Title: Proteome of B16-F10 melanoma tumors grown in syngeneic mice (rows 1–265 of 10104)

B16-F10 is a highly metastatic subline of the B16 melanoma from C57BL/6 mice, widely used as a poorly immunogenic model. Grown in immunocompetent C57BL/6 hosts, the tumors contain melanoma cells together with host stroma and immune cells. Whole tumors were lysed and measured by data-independent acquisition mass spectrometry, as one of several syngeneic models studied for immunotherapy response.

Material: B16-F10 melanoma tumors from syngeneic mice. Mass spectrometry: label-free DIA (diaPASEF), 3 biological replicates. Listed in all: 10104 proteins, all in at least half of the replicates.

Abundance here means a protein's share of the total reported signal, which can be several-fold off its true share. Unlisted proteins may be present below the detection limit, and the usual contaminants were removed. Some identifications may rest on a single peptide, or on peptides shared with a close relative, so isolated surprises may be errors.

1. Hbb-b1 Hemoglobin subunit beta-1 [1.5%]
2. Acta2 Actin, aortic smooth muscle [1.3%]
3. Hba Hemoglobin subunit alpha [1.2%]
4. H4c1 Histone H4 [1%]
5. Atp5f1b ATP synthase F(1) complex catalytic subunit beta, mitochondrial [0.95%]
6. Slc25a5 ADP/ATP translocase 2 [0.82%]
7. Vim Vimentin [0.72%]
8. Hsp90b1 Endoplasmin [0.7%]
9. Alb Albumin [0.65%]
10. Gapdh Glyceraldehyde-3-phosphate dehydrogenase [0.62%]
11. Hist1h2af Histone H2A type 1-F [0.58%]
12. Atp5f1a ATP synthase F(1) complex subunit alpha, mitochondrial [0.56%]
13. Rps27a Ubiquitin-ribosomal protein eS31 fusion protein [0.56%]
14. Hspa8 Heat shock cognate 71 kDa protein [0.51%]
15. Mdh2 Malate dehydrogenase, mitochondrial [0.5%]
16. Pdia3 Protein disulfide-isomerase A3 [0.49%]
17. Actb Actin, cytoplasmic 1 [0.46%]
18. Hspd1 60 kDa heat shock protein, mitochondrial [0.43%]
19. Phb1 Prohibitin 1 [0.43%]
20. Pmel Melanocyte protein PMEL [0.43%]
21. Tubb4b Tubulin beta-4B chain [0.42%]
22. Hspa5 Endoplasmic reticulum chaperone BiP [0.42%]
23. Phb2 Prohibitin-2 [0.4%]
24. Hspe1 10 kDa heat shock protein, mitochondrial [0.39%]
25. Slc25a4 ADP/ATP translocase 1 [0.38%]
26. H3c2 Histone H3.2 [0.36%]
27. Iap IgE-binding protein [0.35%]
28. Anxa5 Annexin A5 [0.35%]
29. Canx Calnexin [0.34%]
30. Eef1a1 Elongation factor 1-alpha 1 [0.34%]
31. Tuba1b Tubulin alpha-1B chain [0.33%]
32. Hsp90ab1 Heat shock protein HSP 90-beta [0.33%]
33. Rab7a Ras-related protein Rab-7a [0.33%]
34. Vdac1 Non-selective voltage-gated ion channel VDAC1 [0.33%]
35. Hnrnpa2b1 Heterogeneous nuclear ribonucleoproteins A2/B1 [0.32%]
36. Serpinh1 Serpin H1 [0.32%]
37. Pdia6 Protein disulfide-isomerase A6 [0.31%]
38. Calr Calreticulin [0.31%]
39. Gnb1 Guanine nucleotide-binding protein G(I)/G(S)/G(T) subunit beta-1 [0.3%]
40. Slc25a3 Solute carrier family 25 member 3 [0.29%]
41. Srsf1 Serine/arginine-rich splicing factor 1 [0.28%]
42. Ppia Peptidyl-prolyl cis-trans isomerase A [0.27%]
43. Pgk1 Phosphoglycerate kinase 1 [0.27%]
44. Rpl4 Large ribosomal subunit protein uL4 [0.27%]
45. Cox4i1 Cytochrome c oxidase subunit 4 isoform 1, mitochondrial [0.26%]
46. Vdac2 Non-selective voltage-gated ion channel VDAC2 [0.26%]
47. Cyb5a Cytochrome b5 [0.25%]
48. Mif Macrophage migration inhibitory factor [0.25%]
49. Hnrnpc Heterogeneous nuclear ribonucleoproteins C1/C2 [0.25%]
50. Hnrnpk Heterogeneous nuclear ribonucleoprotein K [0.25%]
51. Mtco2 Cytochrome c oxidase subunit 2 [0.24%]
52. Uqcrc1 Cytochrome b-c1 complex subunit 1, mitochondrial [0.23%]
53. Pkm Pyruvate kinase PKM [0.23%]
54. Aldoa Fructose-bisphosphate aldolase A [0.23%]
55. Hspa1b Heat shock 70 kDa protein 1B [0.23%]
56. Hnrnpu Heterogeneous nuclear ribonucleoprotein U [0.23%]
57. Got2 Aspartate aminotransferase, mitochondrial [0.23%]
58. Ddost Dolichyl-diphosphooligosaccharide--protein glycosyltransferase 48 kDa subunit [0.22%]
59. Rack1 Small ribosomal subunit protein RACK1 [0.22%]
60. Hnrnph1 Heterogeneous nuclear ribonucleoprotein H [0.22%]
61. Slc4a1 Band 3 anion transport protein [0.22%]
62. Hnrnpa3 Heterogeneous nuclear ribonucleoprotein A3 [0.21%]
63. Tf Serotransferrin [0.21%]
64. P4hb Protein disulfide-isomerase [0.21%]
65. H2bc7 Histone H2B type 1-F/J/L [0.21%]
66. Atp5f1d ATP synthase F(1) complex subunit delta, mitochondrial [0.2%]
67. Oat Ornithine aminotransferase, mitochondrial [0.2%]
68. Hic2 Hypermethylated in cancer 2 protein [0.2%]
69. Ldha L-lactate dehydrogenase A chain [0.2%]
70. Rpn1 Dolichyl-diphosphooligosaccharide--protein glycosyltransferase subunit 1 [0.2%]
71. Cyc1 Cytochrome c1, heme protein, mitochondrial [0.2%]
72. Atp5pd ATP synthase peripheral stalk subunit d, mitochondrial [0.19%]
73. Lmna Prelamin-A/C [0.19%]
74. Hspa9 Stress-70 protein, mitochondrial [0.19%]
75. Atp5mf ATP synthase F(0) complex subunit f, mitochondrial [0.19%]
76. Ddx17 Probable ATP-dependent RNA helicase DDX17 [0.19%]
77. Rps3 Small ribosomal subunit protein uS3 [0.19%]
78. Tpm3 Tropomyosin alpha-3 chain [0.18%]
79. Dad1 Dolichyl-diphosphooligosaccharide--protein glycosyltransferase subunit DAD1 [0.18%]
80. Pcbp1 Poly(rC)-binding protein 1 [0.18%]
81. Hnrnpab Heterogeneous nuclear ribonucleoprotein A/B [0.18%]
82. Rplp0 Large ribosomal subunit protein uL10 [0.18%]
83. Uqcrc2 Cytochrome b-c1 complex subunit 2, mitochondrial [0.17%]
84. Rps9 Small ribosomal subunit protein uS4 [0.17%]
85. Atp1a1 Sodium/potassium-transporting ATPase subunit alpha-1 [0.17%]
86. Cox5a Cytochrome c oxidase subunit 5A, mitochondrial [0.17%]
87. Cs Citrate synthase, mitochondrial [0.17%]
88. Rtn4 Reticulon-4 [0.17%]
89. Rpsa Small ribosomal subunit protein uS2 [0.17%]
90. Pdia4 Protein disulfide-isomerase A4 [0.17%]
91. Rbmxl1 RNA binding motif protein, X-linked-like-1 [0.17%]
92. Sptb Spectrin beta chain, erythrocytic [0.17%]
93. Atp1a2 Sodium/potassium-transporting ATPase subunit alpha-2 [0.17%]
94. Hnrnpl Heterogeneous nuclear ribonucleoprotein L [0.17%]
95. Lgals1 Galectin-1 [0.16%]
96. Atp5pb ATP synthase peripheral stalk subunit b, mitochondrial [0.16%]
97. Hnrnpm Heterogeneous nuclear ribonucleoprotein M [0.16%]
98. Atp5me ATP synthase F(0) complex subunit e, mitochondrial [0.16%]
99. Idh2 Isocitrate dehydrogenase [NADP], mitochondrial [0.16%]
100. Ncl Nucleolin [0.16%]
101. Rpn2 Dolichyl-diphosphooligosaccharide--protein glycosyltransferase subunit 2 [0.16%]
102. Ppib Peptidyl-prolyl cis-trans isomerase B [0.16%]
103. Atp5f1c ATP synthase F(1) complex subunit gamma, mitochondrial [0.16%]
104. Aldh2 Aldehyde dehydrogenase, mitochondrial [0.16%]
105. Pcbp2 Poly(rC)-binding protein 2 [0.15%]
106. Hsp90aa1 Heat shock protein HSP 90-alpha [0.15%]
107. Rpl18 Large ribosomal subunit protein eL18 [0.15%]
108. Uqcrfs1 Cytochrome b-c1 complex subunit Rieske, mitochondrial [0.15%]
109. Cox5b Cytochrome c oxidase subunit 5B, mitochondrial [0.15%]
110. Rps6 Small ribosomal subunit protein eS6 [0.15%]
111. Cep112 Centrosomal protein of 112 kDa [0.15%]
112. Rplp2 Large ribosomal subunit protein P2 [0.15%]
113. Pabpc1 Polyadenylate-binding protein 1 [0.14%]
114. Eno1 Alpha-enolase [0.14%]
115. Srsf3 Serine/arginine-rich splicing factor 3 [0.14%]
116. Vcp Transitional endoplasmic reticulum ATPase [0.14%]
117. Eef2 Elongation factor 2 [0.14%]
118. Atp5po ATP synthase peripheral stalk subunit OSCP, mitochondrial [0.14%]
119. Rpl30 Large ribosomal subunit protein eL30 [0.14%]
120. Atp5mg ATP synthase F(0) complex subunit g, mitochondrial [0.14%]
121. Lrrc59 Leucine-rich repeat-containing protein 59 [0.13%]
122. Rps5 Small ribosomal subunit protein uS7 [0.13%]
123. Prph Peripherin [0.13%]
124. Idh3a Isocitrate dehydrogenase [NAD] subunit alpha, mitochondrial [0.13%]
125. Immt MICOS complex subunit Mic60 [0.13%]
126. Anxa2 Annexin A2 [0.13%]
127. Elavl1 ELAV-like protein 1 [0.13%]
128. Lmnb2 Lamin-B2 [0.13%]
129. Rps8 Small ribosomal subunit protein eS8 [0.13%]
130. Ptbp1 Polypyrimidine tract-binding protein 1 [0.13%]
131. Cox7a2 Cytochrome c oxidase subunit 7A2, mitochondrial [0.13%]
132. Rpl27a Large ribosomal subunit protein uL15 [0.12%]
133. Rpl7 Large ribosomal subunit protein uL30 [0.12%]
134. Tubb2a Tubulin beta-2A chain [0.12%]
135. Cltc Clathrin heavy chain 1 [0.12%]
136. Rpl11 Large ribosomal subunit protein uL5 [0.12%]
137. Slc25a13 Electrogenic aspartate/glutamate antiporter SLC25A13, mitochondrial [0.12%]
138. Sec61b Protein transport protein Sec61 subunit beta [0.12%]
139. Ywhae 14-3-3 protein epsilon [0.12%]
140. Tpi1 Triosephosphate isomerase [0.12%]
141. Rps12 Small ribosomal subunit protein eS12 [0.12%]
142. Vdac3 Non-selective voltage-gated ion channel VDAC3 [0.12%]
143. Cfl1 Cofilin-1 [0.12%]
144. Ran GTP-binding nuclear protein Ran [0.11%]
145. Srsf7 Serine/arginine-rich splicing factor 7 [0.11%]
146. Sdha Succinate dehydrogenase [ubiquinone] flavoprotein subunit, mitochondrial [0.11%]
147. Sec61a1 Protein transport protein Sec61 subunit alpha isoform 1 [0.11%]
148. Oxct1 Succinyl-CoA:3-ketoacid coenzyme A transferase 1, mitochondrial [0.11%]
149. Vat1 Synaptic vesicle membrane protein VAT-1 homolog [0.11%]
150. Rpl10 Large ribosomal subunit protein uL16 [0.11%]
151. Rpl31 Large ribosomal subunit protein eL31 [0.11%]
152. Mtdh Protein LYRIC [0.11%]
153. Ndufs1 NADH-ubiquinone oxidoreductase 75 kDa subunit, mitochondrial [0.11%]
154. Rps16 Small ribosomal subunit protein uS9 [0.11%]
155. Mthfd1l Monofunctional C1-tetrahydrofolate synthase, mitochondrial [0.11%]
156. Slc3a2 Amino acid transporter heavy chain SLC3A2 [0.11%]
157. Eftud2 116 kDa U5 small nuclear ribonucleoprotein component [0.11%]
158. Etfb Electron transfer flavoprotein subunit beta [0.11%]
159. Rpl6 Large ribosomal subunit protein eL6 [0.11%]
160. Rpl13 Large ribosomal subunit protein eL13 [0.1%]
161. Atp2a1 Sarcoplasmic/endoplasmic reticulum calcium ATPase 1 [0.1%]
162. Mogs Mannosyl-oligosaccharide glucosidase [0.1%]
163. Rdx Radixin [0.1%]
164. Fus RNA-binding protein FUS [0.1%]
165. Lmnb1 Lamin-B1 [0.1%]
166. Rpl8 Large ribosomal subunit protein uL2 [0.1%]
167. Snrpg Small nuclear ribonucleoprotein G [0.1%]
168. Dlat Dihydrolipoyllysine-residue acetyltransferase component of pyruvate dehydrogenase complex, mitochondrial [0.1%]
169. Sdhb Succinate dehydrogenase [ubiquinone] iron-sulfur subunit, mitochondrial [0.1%]
170. Ank1 Ankyrin-1 [0.1%]
171. Rab1a Ras-related protein Rab-1A [0.1%]
172. Hadhb Trifunctional enzyme subunit beta, mitochondrial [0.1%]
173. Stt3a Dolichyl-diphosphooligosaccharide--protein glycosyltransferase subunit STT3A [0.1%]
174. Cct3 T-complex protein 1 subunit gamma [0.1%]
175. Rps25 Small ribosomal subunit protein eS25 [0.1%]
176. Dhx9 ATP-dependent RNA helicase A [0.1%]
177. Nme2 Nucleoside diphosphate kinase B [0.099%]
178. H1-3 Histone H1.3 [0.099%]
179. Atp6v0d1 V-type proton ATPase subunit d 1 [0.099%]
180. Tmed10 Transmembrane emp24 domain-containing protein 10 [0.099%]
181. Atp2a2 Sarcoplasmic/endoplasmic reticulum calcium ATPase 2 [0.098%]
182. Rpl19 Large ribosomal subunit protein eL19 [0.098%]
183. Bsg Basigin [0.096%]
184. Rpl13a Large ribosomal subunit protein uL13 [0.096%]
185. Ybx1 Y-box-binding protein 1 [0.095%]
186. Hnrnpa1 Heterogeneous nuclear ribonucleoprotein A1 [0.095%]
187. Rpl18a Large ribosomal subunit protein eL20 [0.095%]
188. Cox6b1 Cytochrome c oxidase subunit 6B1 [0.094%]
189. Ywhab 14-3-3 protein beta/alpha [0.094%]
190. Ndufa13 NADH dehydrogenase [ubiquinone] 1 alpha subcomplex subunit 13 [0.094%]
191. Spta1 Spectrin alpha chain, erythrocytic 1 [0.093%]
192. Gnai2 Guanine nucleotide-binding protein G(i) subunit alpha-2 [0.093%]
193. Rap1a Ras-related protein Rap-1A [0.092%]
194. P10404 MLV-related proviral Env polyprotein [0.092%]
195. Rab5c Ras-related protein Rab-5C [0.091%]
196. Txn Thioredoxin [0.091%]
197. Ganab Neutral alpha-glucosidase AB [0.09%]
198. Kif5b Kinesin-1 heavy chain [0.09%]
199. Hyou1 Hypoxia up-regulated protein 1 [0.09%]
200. Rab2a Ras-related protein Rab-2A [0.089%]
201. Eif4a1 Eukaryotic initiation factor 4A-I [0.089%]
202. Napa Alpha-soluble NSF attachment protein [0.088%]
203. Calu Calumenin [0.088%]
204. Rps18 Small ribosomal subunit protein uS13 [0.088%]
205. Ssr4 Translocon-associated protein subunit delta [0.088%]
206. Pgam1 Phosphoglycerate mutase 1 [0.087%]
207. Myl6 Myosin light polypeptide 6 [0.086%]
208. Rps3a Small ribosomal subunit protein eS1 [0.086%]
209. Ssr1 Translocon-associated protein subunit alpha [0.086%]
210. Rpl14 Large ribosomal subunit protein eL14 [0.085%]
211. Vapb Vesicle-associated membrane protein-associated protein B [0.085%]
212. Gpi Glucose-6-phosphate isomerase [0.085%]
213. Ndufs2 NADH dehydrogenase [ubiquinone] iron-sulfur protein 2, mitochondrial [0.085%]
214. Pfn1 Profilin-1 [0.085%]
215. Rpl15 Large ribosomal subunit protein eL15 [0.084%]
216. Rps14 Small ribosomal subunit protein uS11 [0.084%]
217. Rps13 Small ribosomal subunit protein uS15 [0.084%]
218. Prdx1 Peroxiredoxin-1 [0.083%]
219. Rps21 Small ribosomal subunit protein eS21 [0.082%]
220. Npm1 Nucleophosmin [0.082%]
221. Rpl7a Large ribosomal subunit protein eL8 [0.082%]
222. Arf1 ADP-ribosylation factor 1 [0.081%]
223. Hsd17b12 Very-long-chain 3-oxoacyl-CoA reductase [0.081%]
224. Ybx3 Y-box-binding protein 3 [0.081%]
225. Cyb5b Cytochrome b5 type B [0.081%]
226. Tcp1 T-complex protein 1 subunit alpha [0.08%]
227. Rpl28 Large ribosomal subunit protein eL28 [0.08%]
228. Prdx2 Peroxiredoxin-2 [0.08%]
229. Gstp1 Glutathione S-transferase P 1 [0.079%]
230. Tnfrsf11b Tumor necrosis factor receptor superfamily member 11B [0.079%]
231. Lman2 Vesicular integral-membrane protein VIP36 [0.079%]
232. Sec11a Signal peptidase complex catalytic subunit SEC11A [0.078%]
233. Hm13 Signal peptide peptidase [0.078%]
234. Ywhaz 14-3-3 protein zeta/delta [0.078%]
235. Rps2 Small ribosomal subunit protein uS5 [0.078%]
236. Itgb1 Integrin beta-1 [0.078%]
237. Rps4x Small ribosomal subunit protein eS4 [0.078%]
238. Acadl Long-chain specific acyl-CoA dehydrogenase, mitochondrial [0.078%]
239. Dlst Dihydrolipoyllysine-residue succinyltransferase component of 2-oxoglutarate dehydrogenase complex, mitochondrial [0.078%]
240. Aco2 Aconitate hydratase, mitochondrial [0.077%]
241. Cct8 T-complex protein 1 subunit theta [0.077%]
242. Rab6a Ras-related protein Rab-6A [0.077%]
243. Cyb5r3 NADH-cytochrome b5 reductase 3 [0.077%]
244. Chchd3 MICOS complex subunit Mic19 [0.076%]
245. Ctsd Cathepsin D [0.076%]
246. Ndufv2 NADH dehydrogenase [ubiquinone] flavoprotein 2, mitochondrial [0.076%]
247. Myh9 Myosin-9 [0.076%]
248. Tardbp TAR DNA-binding protein 43 [0.076%]
249. Ndufb7 NADH dehydrogenase [ubiquinone] 1 beta subcomplex subunit 7 [0.075%]
250. Fbl rRNA 2'-O-methyltransferase fibrillarin [0.075%]
251. Nono Non-POU domain-containing octamer-binding protein [0.075%]
252. Arhgdia Rho GDP-dissociation inhibitor 1 [0.075%]
253. Atp1b3 Sodium/potassium-transporting ATPase subunit beta-3 [0.075%]
254. Srsf6 Serine/arginine-rich splicing factor 6 [0.074%]
255. Actn1 Alpha-actinin-1 [0.074%]
256. Rpl22 Large ribosomal subunit protein eL22 [0.074%]
257. Eef1d Elongation factor 1-delta [0.073%]
258. Acat1 Acetyl-CoA acetyltransferase, mitochondrial [0.073%]
259. Uggt1 UDP-glucose:glycoprotein glucosyltransferase 1 [0.073%]
260. Samm50 Sorting and assembly machinery component 50 homolog [0.073%]
261. Pdha1 Pyruvate dehydrogenase E1 component subunit alpha, somatic form, mitochondrial [0.072%]
262. Ndufs3 NADH dehydrogenase [ubiquinone] iron-sulfur protein 3, mitochondrial [0.072%]
263. Tmed9 Transmembrane emp24 domain-containing protein 9 [0.072%]
264. Tecr Very-long-chain enoyl-CoA reductase [0.072%]
265. Apoa1 Apolipoprotein A-I [0.072%]

Haemoglobin beta and alpha chains head the list, consistent with the blood-rich, often haemorrhagic nature of B16-F10 tumors. The melanosome protein PMEL is prominent, as are mitochondrial and ER chaperone proteins. A gag-related product of intracisternal A-particle retroelements is also highly ranked, reflecting endogenous retroviral expression.